## Small molecules in homemade cow's milk yogurt fermented with an Oikos culture

Homemade yogurt was prepared by fermenting Horizon-brand cow's milk with a commercial Oikos yogurt as the starter, so the bacteria come from the store-bought product. The yogurt was extracted in ethanol and analysed by reverse-phase LC-MS/MS in positive mode, with compounds named by spectral library matching.

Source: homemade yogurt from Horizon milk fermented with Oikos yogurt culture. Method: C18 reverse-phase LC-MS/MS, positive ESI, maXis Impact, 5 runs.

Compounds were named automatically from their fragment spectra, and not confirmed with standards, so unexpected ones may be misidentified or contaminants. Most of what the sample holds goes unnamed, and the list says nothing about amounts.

name	runs_found_in
Glycerophosphocholine	5/5
Lumichrome	5/5
Riboflavin	5/5
Tryptophan	5/5
N6-Threonylcarbamoyladenosine	2/5

Riboflavin, its light-degradation product lumichrome, and glycerophosphocholine are characteristic milk components carried over from the starting milk.